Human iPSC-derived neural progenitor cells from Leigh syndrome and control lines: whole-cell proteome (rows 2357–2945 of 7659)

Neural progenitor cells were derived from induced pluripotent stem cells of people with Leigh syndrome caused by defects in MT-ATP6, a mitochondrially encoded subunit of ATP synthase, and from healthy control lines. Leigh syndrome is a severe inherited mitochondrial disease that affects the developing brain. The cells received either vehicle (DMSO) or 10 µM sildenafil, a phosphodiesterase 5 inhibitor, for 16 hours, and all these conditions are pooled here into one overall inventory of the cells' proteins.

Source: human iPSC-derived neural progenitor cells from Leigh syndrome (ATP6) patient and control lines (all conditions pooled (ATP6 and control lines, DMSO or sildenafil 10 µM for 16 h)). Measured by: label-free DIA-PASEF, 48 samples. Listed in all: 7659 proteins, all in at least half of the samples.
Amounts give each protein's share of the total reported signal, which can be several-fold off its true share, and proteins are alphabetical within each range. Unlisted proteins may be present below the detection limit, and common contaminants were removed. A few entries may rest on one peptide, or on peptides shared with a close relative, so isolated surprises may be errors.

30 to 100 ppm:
AAMDC – Mth938 domain-containing protein
AATF – Protein AATF
ACAA1 – 3-ketoacyl-CoA thiolase, peroxisomal
ACADSB – Short/branched chain specific acyl-CoA dehydrogenase, mitochondrial
ACBD3 – Golgi resident protein GCP60
ACOT8 – Acyl-coenzyme A thioesterase 8
ACSL4 – Long-chain-fatty-acid--CoA ligase 4
ACTBL2 – Beta-actin-like protein 2
ADAM10 – Disintegrin and metalloproteinase domain-containing protein 10
ADNP2 – Activity-dependent neuroprotector homeobox protein 2
AGO2 – Protein argonaute-2
AGPAT4 – 1-acyl-sn-glycerol-3-phosphate acyltransferase delta
AIDA – Axin interactor, dorsalization-associated protein
AIP – AH receptor-interacting protein
ALDH1A1 – Aldehyde dehydrogenase 1A1
ALDH5A1 – Succinate-semialdehyde dehydrogenase, mitochondrial
ALDOC – Fructose-bisphosphate aldolase C
ANAPC4 – Anaphase-promoting complex subunit 4
ANK3 – Ankyrin-3
ANKMY2 – Ankyrin repeat and MYND domain-containing protein 2
AP1G1 – AP-1 complex subunit gamma-1
AP3M1 – AP-3 complex subunit mu-1
APIP – Methylthioribulose-1-phosphate dehydratase
AQR – RNA helicase aquarius
ARF6 – ADP-ribosylation factor 6
ARFGAP1 – ADP-ribosylation factor GTPase-activating protein 1
ARFGAP2 – ADP-ribosylation factor GTPase-activating protein 2
ARID4B – AT-rich interactive domain-containing protein 4B
ARMT1 – Damage-control phosphatase ARMT1
ARRB2 – Beta-arrestin-2
ASCC3 – Activating signal cointegrator 1 complex subunit 3
ATP1A3 – Sodium/potassium-transporting ATPase subunit alpha-3
ATP2B4 – Plasma membrane calcium-transporting ATPase 4
ATRX – Transcriptional regulator ATRX
ATXN7L3B – Ataxin-7-like protein 3B
AUP1 – Lipid droplet-regulating VLDL assembly factor AUP1
BABAM2 – BRISC and BRCA1-A complex member 2
BAG6 – Large proline-rich protein BAG6
BCHE – Cholinesterase
BCKDHB – 2-oxoisovalerate dehydrogenase subunit beta, mitochondrial
BCS1L – Mitochondrial chaperone BCS1
BMI1 – Polycomb complex protein BMI-1
BOP1 – Ribosome biogenesis protein BOP1
BORCS5 – BLOC-1-related complex subunit 5
BRAWNIN
BRCC3 – Lys-63-specific deubiquitinase BRCC36
BTAF1 – TATA-binding protein-associated factor 172
BUD23 – 18S rRNA (guanine-N(7))-methyltransferase
BYSL – Bystin
C11orf98 – Uncharacterized protein C11orf98
C1orf174 – UPF0688 protein C1orf174
C2CD5 – C2 domain-containing protein 5
CA2 – Carbonic anhydrase 2
CAP2 – Adenylyl cyclase-associated protein 2
CARS2 – Probable cysteine--tRNA ligase, mitochondrial
CASP3 – Caspase-3
CAST – Calpastatin
CBLL1 – E3 ubiquitin-protein ligase Hakai
CBX4 – E3 SUMO-protein ligase CBX4
CCDC12 – Coiled-coil domain-containing protein 12
CCDC25 – Coiled-coil domain-containing protein 25
CD81 – CD81 antigen
CDC40 – Pre-mRNA-processing factor 17
CDCA5 – Sororin
CDKAL1 – Threonylcarbamoyladenosine tRNA methylthiotransferase
CDS2 – Phosphatidate cytidylyltransferase 2
CEBPZ – CCAAT/enhancer-binding protein zeta
CECR2 – Chromatin remodeling regulator CECR2
CEP131 – Centrosomal protein of 131 kDa
CEP97 – Centrosomal protein of 97 kDa
CEPT1 – Choline/ethanolaminephosphotransferase 1
CETN3 – Centrin-3
CGAS – Cyclic GMP-AMP synthase
CHD1L – Chromodomain-helicase-DNA-binding protein 1-like
CHD2 – Chromodomain-helicase-DNA-binding protein 2
CHEK1 – Serine/threonine-protein kinase Chk1
CHMP3 – Charged multivesicular body protein 3
CIZ1 – Cip1-interacting zinc finger protein
CLASP2 – CLIP-associating protein 2
CLGN – Calmegin
CMSS1 – Protein CMSS1
CMTR1 – Cap-specific mRNA (nucleoside-2'-O-)-methyltransferase 1
CNTFR – Ciliary neurotrophic factor receptor subunit alpha
COA7 – Cytochrome c oxidase assembly factor 7
COG5 – Conserved oligomeric Golgi complex subunit 5
COIL – Coilin
COL6A1 – Collagen alpha-1(VI) chain
COLGALT2 – Procollagen galactosyltransferase 2
COMMD6 – COMM domain-containing protein 6
COMT – Catechol O-methyltransferase
COX7A2L – Cytochrome c oxidase subunit 7A2-like, mitochondrial
CPD – Carboxypeptidase D
CPSF1 – Cleavage and polyadenylation specificity factor subunit 1
CRB2 – Protein crumbs homolog 2
CRTAP – Cartilage-associated protein
CRYZL1 – Quinone oxidoreductase-like protein 1
CTDSPL2 – CTD small phosphatase-like protein 2
CUL2 – Cullin-2
CUL4A – Cullin-4A
CWC25 – Pre-mRNA-splicing factor CWC25 homolog
CYP51A1 – Lanosterol 14-alpha demethylase
CZIB – CXXC motif containing zinc binding protein
DAAM1 – Disheveled-associated activator of morphogenesis 1
DACH1 – Dachshund homolog 1
DAG1 – Dystroglycan 1
DCAF13 – DDB1- and CUL4-associated factor 13
DDX28 – Probable ATP-dependent RNA helicase DDX28
DDX49 – Probable ATP-dependent RNA helicase DDX49
DDX51 – ATP-dependent RNA helicase DDX51
DERA – Deoxyribose-phosphate aldolase
DHODH – Dihydroorotate dehydrogenase (quinone), mitochondrial
DHX29 – ATP-dependent RNA helicase DHX29
DHX38 – Pre-mRNA-splicing factor ATP-dependent RNA helicase PRP16
DHX57 – Putative ATP-dependent RNA helicase DHX57
DLG1 – Disks large homolog 1
DLGAP5 – Disks large-associated protein 5
DNAAF10 – Dynein axonemal assembly factor 10
DNMT3A – DNA (cytosine-5)-methyltransferase 3A
DOCK7 – Dedicator of cytokinesis protein 7
DPY30 – Protein dpy-30 homolog
DRAP1 – Dr1-associated corepressor
DST – Dystonin
DUSP3 – Dual specificity protein phosphatase 3
DVL2 – Segment polarity protein dishevelled homolog DVL-2
DVL3 – Segment polarity protein dishevelled homolog DVL-3
DYRK1A – Dual specificity tyrosine-phosphorylation-regulated kinase 1A
EEA1 – Early endosome antigen 1
EFL1 – Elongation factor-like GTPase 1
EFNB3 – Ephrin-B3
EIF1AY – Eukaryotic translation initiation factor 1A, Y-chromosomal
EIF2AK4 – eIF-2-alpha kinase GCN2
EIF2B2 – Translation initiation factor eIF2B subunit beta
EIF4G3 – Eukaryotic translation initiation factor 4 gamma 3
ELAVL3 – ELAV-like protein 3
ELF1 – ETS-related transcription factor Elf-1
ELOA – Elongin-A
ELP3 – Elongator complex protein 3
EMC4 – ER membrane protein complex subunit 4
EMC8 – ER membrane protein complex subunit 8
EP400 – E1A-binding protein p400
EPHA2 – Ephrin type-A receptor 2
EPHB2 – Ephrin type-B receptor 2
EPHX1 – Epoxide hydrolase 1
EPHX2 – Bifunctional epoxide hydrolase 2
EPS15L1 – Epidermal growth factor receptor substrate 15-like 1
ERAP1 – Endoplasmic reticulum aminopeptidase 1
ESF1 – ESF1 homolog
EXOC1 – Exocyst complex component 1
EXOC2 – Exocyst complex component 2
EXOC5 – Exocyst complex component 5
EXOC7 – Exocyst complex component 7
EXOSC7 – Exosome complex component RRP42
EXTL2 – Exostosin-like 2
FAF1 – FAS-associated factor 1
FASTKD2 – FAST kinase domain-containing protein 2, mitochondrial
FASTKD5 – FAST kinase domain-containing protein 5, mitochondrial
FIS1 – Mitochondrial fission 1 protein
FLII – Protein flightless-1 homolog
FNBP1L – Formin-binding protein 1-like
FPGS – Folylpolyglutamate synthase, mitochondrial
FYTTD1 – UAP56-interacting factor
GALNT1 – Polypeptide N-acetylgalactosaminyltransferase 1
GATAD2B – Transcriptional repressor p66-beta
GATB – Glutamyl-tRNA(Gln) amidotransferase subunit B, mitochondrial
GBE1 – 1,4-alpha-glucan-branching enzyme
GBF1 – Golgi-specific brefeldin A-resistance guanine nucleotide exchange factor 1
GGCX – Vitamin K-dependent gamma-carboxylase
GINS3 – DNA replication complex GINS protein PSF3
GLA – Alpha-galactosidase A
GLE1 – mRNA export factor GLE1
GLIPR2 – Golgi-associated plant pathogenesis-related protein 1
GLUL – Glutamine synthetase
GMFB – Glia maturation factor beta
GMPPB – Mannose-1-phosphate guanylyltransferase catalytic subunit beta
GNAI3 – Guanine nucleotide-binding protein G(i) subunit alpha-3
GNL1 – Guanine nucleotide-binding protein-like 1
GNPAT – Dihydroxyacetone phosphate acyltransferase
GOLGA2 – Golgin subfamily A member 2
GOLIM4 – Golgi integral membrane protein 4
GOLM2 – Protein GOLM2
GOLPH3 – Golgi phosphoprotein 3
GPAT4 – Glycerol-3-phosphate acyltransferase 4
GPC4 – Glypican-4
GPR107 – Protein GPR107
GRN – Progranulin
GRWD1 – Glutamate-rich WD repeat-containing protein 1
GSK3B – Glycogen synthase kinase-3 beta
GSTZ1 – Maleylacetoacetate isomerase
GTF2A1 – Transcription initiation factor IIA subunit 1
GTF3C3 – General transcription factor 3C polypeptide 3
HAGH – Hydroxyacylglutathione hydrolase, mitochondrial
HARS2 – Histidine--tRNA ligase, mitochondrial
HEXB – Beta-hexosaminidase subunit beta
HEXIM1 – Protein HEXIM1
HIC2 – Hypermethylated in cancer 2 protein
HIP1R – Huntingtin-interacting protein 1-related protein
HMG20A – High mobility group protein 20A
HOOK3 – Protein Hook homolog 3
HRAS – GTPase HRas
HSPB1 – Heat shock protein beta-1
HSPG2 – Basement membrane-specific heparan sulfate proteoglycan core protein
IDH3B – Isocitrate dehydrogenase [NAD] subunit beta, mitochondrial
IFT140 – Intraflagellar transport protein 140 homolog
IFT22 – Intraflagellar transport protein 22 homolog
IFT27 – Intraflagellar transport protein 27 homolog
IKBIP – Inhibitor of nuclear factor kappa-B kinase-interacting protein
ILDR2 – Immunoglobulin-like domain-containing receptor 2
IMPDH1 – Inosine-5'-monophosphate dehydrogenase 1
INTS14 – Integrator complex subunit 14
IPO4 – Importin-4
IPO8 – Importin-8
IQGAP2 – Ras GTPase-activating-like protein IQGAP2
ISCU – Iron-sulfur cluster assembly enzyme ISCU
JPT1 – Jupiter microtubule associated homolog 1
KAT7 – Histone acetyltransferase KAT7
KHDRBS3 – KH domain-containing, RNA-binding, signal transduction-associated protein 3
KIFC1 – Kinesin-like protein KIFC1
KIN – DNA/RNA-binding protein KIN17
KNOP1 – Lysine-rich nucleolar protein 1
KRR1 – KRR1 small subunit processome component homolog
KY – Kyphoscoliosis peptidase
L2HGDH – L-2-hydroxyglutarate dehydrogenase, mitochondrial
LACTB2 – Endoribonuclease LACTB2
LAMA2 – Laminin subunit alpha-2
LARP4 – La-related protein 4
LCMT1 – Leucine carboxyl methyltransferase 1
LDAH – Lipid droplet-associated hydrolase
LEMD3 – Inner nuclear membrane protein Man1
LEO1 – RNA polymerase-associated protein LEO1
LIPA – Lysosomal acid lipase/cholesteryl ester hydrolase
LMAN2L – VIP36-like protein
LPCAT1 – Lysophosphatidylcholine acyltransferase 1
LRP1 – Prolow-density lipoprotein receptor-related protein 1
LRRC57 – Leucine-rich repeat-containing protein 57
LRRFIP1 – Leucine-rich repeat flightless-interacting protein 1
LSG1 – Large subunit GTPase 1 homolog
LTV1 – Protein LTV1 homolog
LZIC – Protein LZIC
MAGED2 – Melanoma-associated antigen D2
MAN1A2 – Mannosyl-oligosaccharide 1,2-alpha-mannosidase IB
MAP1A – Microtubule-associated protein 1A
MAP7D1 – MAP7 domain-containing protein 1
MAPK8IP3 – C-Jun-amino-terminal kinase-interacting protein 3
MAX – Protein max
MCCC1 – Methylcrotonoyl-CoA carboxylase subunit alpha, mitochondrial
MCCC2 – Methylcrotonoyl-CoA carboxylase beta chain, mitochondrial
MCMBP – Mini-chromosome maintenance complex-binding protein
MCU – Calcium uniporter protein, mitochondrial
MDN1 – Midasin
MED10 – Mediator of RNA polymerase II transcription subunit 10
MED16 – Mediator of RNA polymerase II transcription subunit 16
MED20 – Mediator of RNA polymerase II transcription subunit 20
METTL14 – N(6)-adenosine-methyltransferase non-catalytic subunit METTL14
METTL9 – Protein-L-histidine N-pros-methyltransferase
MIA3 – Transport and Golgi organization protein 1 homolog
MIER1 – Mesoderm induction early response protein 1
MMAB – Corrinoid adenosyltransferase MMAB
MPC2 – Mitochondrial pyruvate carrier 2
MPHOSPH6 – M-phase phosphoprotein 6
MRPL10 – Large ribosomal subunit protein uL10m
MRPL32 – Large ribosomal subunit protein bL32m
MRPL33 – Large ribosomal subunit protein bL33m
MRPL34 – Large ribosomal subunit protein bL34m
MRPL43 – Large ribosomal subunit protein mL43
MRPL50 – Large ribosomal subunit protein mL50
MRPL53 – Large ribosomal subunit protein mL53
MRPS10 – Small ribosomal subunit protein uS10m
MRPS17 – Small ribosomal subunit protein uS17m
MRPS18A – Large ribosomal subunit protein mL66
MRPS21 – Small ribosomal subunit protein bS21m
MRPS28 – Small ribosomal subunit protein bS1m
MRPS34 – Small ribosomal subunit protein mS34
MRRF – Ribosome-recycling factor, mitochondrial
MSH3 – DNA mismatch repair protein Msh3
MTA3 – Metastasis-associated protein MTA3
MTTP – Microsomal triglyceride transfer protein large subunit
MTX1 – Metaxin-1
MXRA7 – Matrix-remodeling-associated protein 7
NAGA – Alpha-N-acetylgalactosaminidase
NARS2 – Asparaginyl-tRNA synthetase
NAXE – NAD(P)H-hydrate epimerase
NBAS – NBAS subunit of NRZ tethering complex
NCAPD2 – Condensin complex subunit 1
NCAPG – Condensin complex subunit 3
NCK2 – Cytoplasmic protein NCK2
NCLN – BOS complex subunit NCLN
NDUFA7 – NADH dehydrogenase [ubiquinone] 1 alpha subcomplex subunit 7
NDUFAF4 – NADH dehydrogenase [ubiquinone] 1 alpha subcomplex assembly factor 4
NDUFB4 – NADH dehydrogenase [ubiquinone] 1 beta subcomplex subunit 4
NDUFB5 – NADH dehydrogenase [ubiquinone] 1 beta subcomplex subunit 5, mitochondrial
NEK9 – Serine/threonine-protein kinase Nek9
NEMF – Ribosome quality control complex subunit NEMF
NFS1 – Cysteine desulfurase
NFXL1 – NF-X1-type zinc finger protein NFXL1
NGDN – Neuroguidin
NHEJ1 – Non-homologous end-joining factor 1
NHP2 – H/ACA ribonucleoprotein complex subunit 2
NIT2 – Omega-amidase NIT2
NKIRAS2 – NF-kappa-B inhibitor-interacting Ras-like protein 2
NLE1 – Notchless protein homolog 1
NMD3 – 60S ribosomal export protein NMD3
NOP14 – Nucleolar protein 14
NPC1 – NPC intracellular cholesterol transporter 1
NRBP1 – Nuclear receptor-binding protein
NRDC – Nardilysin
NSD3 – Histone-lysine N-methyltransferase NSD3
NSMCE2 – E3 SUMO-protein ligase NSE2
NT5C – 5'(3')-deoxyribonucleotidase, cytosolic type
NT5C2 – Cytosolic purine 5'-nucleotidase
NTMT1 – N-terminal Xaa-Pro-Lys N-methyltransferase 1
NUDCD1 – NudC domain-containing protein 1
NUDT16L1 – Tudor-interacting repair regulator protein
NUP43 – Nucleoporin Nup43
ORC2 – Origin recognition complex subunit 2
OSGEP – tRNA N6-adenosine threonylcarbamoyltransferase
OTUD4 – OTU domain-containing protein 4
OXA1L – Mitochondrial inner membrane protein OXA1L
PAAF1 – Proteasomal ATPase-associated factor 1
PAK1 – Serine/threonine-protein kinase PAK 1
PAK4 – Serine/threonine-protein kinase PAK 4
PARN – Poly(A)-specific ribonuclease PARN
PARP2 – Poly [ADP-ribose] polymerase 2
PAX6 – Paired box protein Pax-6
PCBD2 – Pterin-4-alpha-carbinolamine dehydratase 2
PCCB – Propionyl-CoA carboxylase beta chain, mitochondrial
PDCD4 – Programmed cell death protein 4
PDCD6 – Programmed cell death protein 6
PDE6D – Retinal rod rhodopsin-sensitive cGMP 3',5'-cyclic phosphodiesterase subunit delta
PDLIM1 – PDZ and LIM domain protein 1
PEF1 – Peflin
PET100 – Protein PET100 homolog, mitochondrial
PGM2 – Phosphopentomutase
PGP – Glycerol-3-phosphate phosphatase
PHACTR4 – Phosphatase and actin regulator 4
PHAX – Phosphorylated adapter RNA export protein
PHF21A – PHD finger protein 21A
PHF23 – PHD finger protein 23
PHYHIPL – Phytanoyl-CoA hydroxylase-interacting protein-like
PI4KB – Phosphatidylinositol 4-kinase beta
PIGBOS1 – Protein PIGBOS1
PIP4K2A – Phosphatidylinositol 5-phosphate 4-kinase type-2 alpha
PIP4K2B – Phosphatidylinositol 5-phosphate 4-kinase type-2 beta
PIP4P1 – Type 1 phosphatidylinositol 4,5-bisphosphate 4-phosphatase
PIP4P2 – Type 2 phosphatidylinositol 4,5-bisphosphate 4-phosphatase
PIP5K1A – Phosphatidylinositol 4-phosphate 5-kinase type-1 alpha
PITRM1 – Presequence protease, mitochondrial
PKN2 – Serine/threonine-protein kinase N2
PLOD1 – Procollagen-lysine,2-oxoglutarate 5-dioxygenase 1
PLXNA1 – Plexin-A1
PLXNA2 – Plexin-A2
PLXNB2 – Plexin-B2
PMM2 – Phosphomannomutase 2
PMVK – Phosphomevalonate kinase
PNKP – Bifunctional polynucleotide phosphatase/kinase
POGLUT2 – Protein O-glucosyltransferase 2
POLA2 – DNA polymerase alpha subunit B
POLB – DNA polymerase beta
POLD2 – DNA polymerase delta subunit 2
POLDIP2 – Polymerase delta-interacting protein 2
POLE – DNA polymerase epsilon catalytic subunit A
POLR2M
POMK – Protein O-mannose kinase
PPHLN1 – Periphilin-1
PPIE – Peptidyl-prolyl cis-trans isomerase E
PPP1R18 – Phostensin
PPP2CB – Serine/threonine-protein phosphatase 2A catalytic subunit beta isoform
PPP2R5B – Serine/threonine-protein phosphatase 2A 56 kDa regulatory subunit beta isoform
PPP2R5C – Serine/threonine-protein phosphatase 2A 56 kDa regulatory subunit gamma isoform
PPP4R3A – Serine/threonine-protein phosphatase 4 regulatory subunit 3A
PPP4R3B – Serine/threonine-protein phosphatase 4 regulatory subunit 3B
PRCC – Proline-rich protein PRCC
PRDM2 – PR domain zinc finger protein 2
PREX2 – Phosphatidylinositol 3,4,5-trisphosphate-dependent Rac exchanger 2 protein
PRKAA1 – 5'-AMP-activated protein kinase catalytic subunit alpha-1
PRPSAP1 – Phosphoribosyl pyrophosphate synthase-associated protein 1
PRRC2A – Protein PRRC2A
PSMG1 – Proteasome assembly chaperone 1
PSMG3 – Proteasome assembly chaperone 3
PTGES2 – Prostaglandin E synthase 2
PTK2 – Focal adhesion kinase 1
PTPN11 – Tyrosine-protein phosphatase non-receptor type 11
PTPRA – Receptor-type tyrosine-protein phosphatase alpha
PUM2 – Pumilio homolog 2
PUS1 – Pseudouridylate synthase 1 homolog
PXDN – Peroxidasin homolog
PYGM – Glycogen phosphorylase, muscle form
RAB33B – Ras-related protein Rab-33B
RAB3C – Ras-related protein Rab-3C
RAB3GAP1 – Rab3 GTPase-activating protein catalytic subunit
RAB5IF – GEL complex subunit OPTI
RAB6B – Ras-related protein Rab-6B
RABGAP1 – Rab GTPase-activating protein 1
RABL3 – Rab-like protein 3
RABL6 – Rab-like protein 6
RACGAP1 – Rac GTPase-activating protein 1
RAI14 – Ankycorbin
RALB – Ras-related protein Ral-B
RAP1GDS1 – Rap1 GTPase-GDP dissociation stimulator 1
RAP2B – Ras-related protein Rap-2b
RBBP5 – Retinoblastoma-binding protein 5
RBM4 – RNA-binding protein 4
RBM45 – RNA-binding protein 45
RBP1 – Retinol-binding protein 1
RCL1 – RNA 3'-terminal phosphate cyclase-like protein
RCOR1 – REST corepressor 1
RECQL – ATP-dependent DNA helicase Q1
RHOB – Rho-related GTP-binding protein RhoB
RHOG – Rho-related GTP-binding protein RhoG
RIDA – 2-iminobutanoate/2-iminopropanoate deaminase
RIOK2 – Serine/threonine-protein kinase RIO2
RLF – Zinc finger protein Rlf
RMDN3 – Regulator of microtubule dynamics protein 3
RNASEH2A – Ribonuclease H2 subunit A
RNF114 – E3 ubiquitin-protein ligase RNF114
RNF40 – E3 ubiquitin-protein ligase BRE1B
RPAP3 – RNA polymerase II-associated protein 3
RPF1 – Ribosome production factor 1
RPP25L – Ribonuclease P protein subunit p25-like protein
RPRD2 – Regulation of nuclear pre-mRNA domain-containing protein 2
RPS6KA1 – Ribosomal protein S6 kinase alpha-1
RPS6KA3 – Ribosomal protein S6 kinase alpha-3
RRM2B – Ribonucleoside-diphosphate reductase subunit M2 B
RRP7A – Ribosomal RNA-processing protein 7 homolog A
RRP8 – Ribosomal RNA-processing protein 8
RSBN1L – Lysine-specific demethylase RSBN1L
RSRC2 – Arginine/serine-rich coiled-coil protein 2
RTCA – RNA 3'-terminal phosphate cyclase
RTF2 – Replication termination factor 2
RTN1 – Reticulon-1
SACS – Sacsin
SAP30 – Histone deacetylase complex subunit SAP30
SBDS – Ribosome maturation protein SBDS
SCLY – Selenocysteine lyase
SCYL2 – SCY1-like protein 2
SDAD1 – Protein SDA1 homolog
SDC2 – Syndecan-2
SDK2 – Protein sidekick-2
SEC11A – Signal peptidase complex catalytic subunit SEC11A
SETDB1 – Histone-lysine N-methyltransferase SETDB1
SFSWAP – Splicing factor, suppressor of white-apricot homolog
SGSH – N-sulphoglucosamine sulphohydrolase
SGTB – Small glutamine-rich tetratricopeptide repeat-containing protein beta
SH3BGRL3 – SH3 domain-binding glutamic acid-rich-like protein 3
SHOC2 – Leucine-rich repeat protein SHOC-2
SINHCAF – SIN3-HDAC complex-associated factor
SLC16A1 – Monocarboxylate transporter 1
SLC1A5 – Neutral amino acid transporter B(0)
SLC25A10 – Mitochondrial dicarboxylate carrier
SLC25A12 – Electrogenic aspartate/glutamate antiporter SLC25A12, mitochondrial
SLC30A1 – Proton-coupled zinc antiporter SLC30A1
SLC39A6 – Zinc transporter ZIP6
SLC39A7 – Zinc transporter SLC39A7
SLC7A1 – High affinity cationic amino acid transporter 1
SLK – STE20-like serine/threonine-protein kinase
SMAP – Small acidic protein
SMARCAD1 – SWI/SNF-related matrix-associated actin-dependent regulator of chromatin subfamily A containing DEAD/H box 1
SMC5 – Structural maintenance of chromosomes protein 5
SNAP29 – Synaptosomal-associated protein 29
SNX12 – Sorting nexin-12
SNX5 – Sorting nexin-5
SPAG9 – C-Jun-amino-terminal kinase-interacting protein 4
SPARC – SPARC
SPART – Spartin
SPATS2L – SPATS2-like protein
SPC25 – Kinetochore protein Spc25
SPECC1L – Cytospin-A
SPOUT1 – 28S rRNA (uridine-N(3))-methyltransferase
SPPL2A – Signal peptide peptidase-like 2A
SPRYD4 – SPRY domain-containing protein 4
SPTBN2 – Spectrin beta chain, non-erythrocytic 2
SPTLC2 – Serine palmitoyltransferase 2
SRBD1 – S1 RNA-binding domain-containing protein 1
SRC – Proto-oncogene tyrosine-protein kinase Src
SRCAP – Helicase SRCAP
SREK1 – Splicing regulatory glutamine/lysine-rich protein 1
SRPK1 – SRSF protein kinase 1
SRPK2 – SRSF protein kinase 2
STAG2 – Cohesin subunit SA-2
STAM – Signal transducing adapter molecule 1
STAM2 – Signal transducing adapter molecule 2
STAMBP – STAM-binding protein
STAT3 – Signal transducer and activator of transcription 3
STAU2 – Double-stranded RNA-binding protein Staufen homolog 2
STK24 – Serine/threonine-protein kinase 24
STK4 – Serine/threonine-protein kinase 4
STRN – Striatin
STRN3 – Striatin-3
STUB1 – E3 ubiquitin-protein ligase CHIP
STX16 – Syntaxin-16
STX4 – Syntaxin-4
SUFU – Suppressor of fused homolog
SUPV3L1 – ATP-dependent RNA helicase SUPV3L1, mitochondrial
SUV39H2 – Histone-lysine N-methyltransferase SUV39H2
SYAP1 – Synapse-associated protein 1
SYNJ2BP – Synaptojanin-2-binding protein
TACC2 – Transforming acidic coiled-coil-containing protein 2
TAF7 – Transcription initiation factor TFIID subunit 7
TAZ
TBCC – Tubulin-specific chaperone C
TBCD – Tubulin-specific chaperone D
TBL2 – Transducin beta-like protein 2
TEAD1 – Transcriptional enhancer factor TEF-1
TERF2 – Telomeric repeat-binding factor 2
TEX264 – Testis-expressed protein 264
TFDP2 – Transcription factor Dp-2
THOC5 – THO complex subunit 5
THOP1 – Thimet oligopeptidase
TIMM17B – Mitochondrial import inner membrane translocase subunit Tim17-B
TIMM9 – Mitochondrial import inner membrane translocase subunit Tim9
TLE3 – Transducin-like enhancer protein 3
TLN2 – Talin-2
TM9SF2 – Transmembrane 9 superfamily member 2
TMEM11 – Transmembrane protein 11, mitochondrial
TMEM30A – Cell cycle control protein 50A
TMEM43 – Transmembrane protein 43
TMUB1 – Transmembrane and ubiquitin-like domain-containing protein 1
TOMM5 – Mitochondrial import receptor subunit TOM5 homolog
TOX4 – TOX high mobility group box family member 4
TRAPPC4 – Trafficking protein particle complex subunit 4
TRIM2 – Tripartite motif-containing protein 2
TRIM33 – E3 ubiquitin-protein ligase TRIM33
TRIQK – Triple QxxK/R motif-containing protein
TRMT1L – tRNA (guanine(27)-N(2))-dimethyltransferase
TRMT6 – tRNA (adenine(58)-N(1))-methyltransferase non-catalytic subunit TRM6
TRNT1 – CCA tRNA nucleotidyltransferase 1, mitochondrial
TRRAP – Transformation/transcription domain-associated protein
TST – Thiosulfate sulfurtransferase
TTC19 – Tetratricopeptide repeat protein 19, mitochondrial
TTC9C – Tetratricopeptide repeat protein 9C
TTN – Titin
TXNIP – Thioredoxin-interacting protein
UBE2B – Ubiquitin-conjugating enzyme E2 B
UBE2G1 – Ubiquitin-conjugating enzyme E2 G1
UBE3A – Ubiquitin-protein ligase E3A
UBQLN2 – Ubiquilin-2
UBR4 – E3 ubiquitin-protein ligase UBR4
UBXN4 – UBX domain-containing protein 4
UNC45A – Protein unc-45 homolog A
UPF3B – Regulator of nonsense transcripts 3B
UQCC2 – Ubiquinol-cytochrome c reductase complex assembly factor 2
USP11 – Ubiquitin carboxyl-terminal hydrolase 11
USP3 – Ubiquitin carboxyl-terminal hydrolase 3
UTP11 – Probable U3 small nucleolar RNA-associated protein 11
UTP20 – Small subunit processome component 20 homolog
UTP3 – Something about silencing protein 10
UTP6 – U3 small nucleolar RNA-associated protein 6 homolog
UTRN – Utrophin
VAC14 – Protein VAC14 homolog
VANGL2 – Vang-like protein 2
VASP – Vasodilator-stimulated phosphoprotein
VIRMA – Protein virilizer homolog
VPS25 – Vacuolar protein-sorting-associated protein 25
VPS28 – Vacuolar protein sorting-associated protein 28 homolog
VPS50 – Syndetin
WAPL – Wings apart-like protein homolog
WASF1 – Actin-binding protein WASF1
WASL – Actin nucleation-promoting factor WASL
WDFY1 – WD repeat and FYVE domain-containing protein 1
WDR26 – WD repeat-containing protein 26
WDR33 – pre-mRNA 3' end processing protein WDR33
WDR36 – WD repeat-containing protein 36
WDR41 – WD repeat-containing protein 41
WDR48 – WD repeat-containing protein 48
WDR73 – Integrator complex assembly factor WDR73
WDR74 – WD repeat-containing protein 74
WNT7A – Protein Wnt-7a
WRNIP1 – ATPase WRNIP1
XPNPEP3 – Xaa-Pro aminopeptidase 3
XPO7 – Exportin-7
XPOT – Exportin-T
YIPF5 – Protein YIPF5
ZBTB16 – Zinc finger and BTB domain-containing protein 16
ZC3H13 – Zinc finger CCCH domain-containing protein 13
ZC3H4 – Zinc finger CCCH domain-containing protein 4
ZC3H7A – Zinc finger CCCH domain-containing protein 7A
ZEB1 – Zinc finger E-box-binding homeobox 1
ZEB2 – Zinc finger E-box-binding homeobox 2
ZMAT2 – Zinc finger matrin-type protein 2
ZMYND8 – MYND-type zinc finger-containing chromatin reader ZMYND8
ZNF219 – Zinc finger protein 219
ZNF281 – Zinc finger protein 281
ZNF330 – Zinc finger protein 330
ZNF516 – Zinc finger protein 516
ZNF579 – Zinc finger protein 579
ZNF593 – Zinc finger protein 593
ZNF644 – Zinc finger protein 644
ZNF687 – Zinc finger protein 687
ZNF787 – Zinc finger protein 787
ZPR1 – Zinc finger protein ZPR1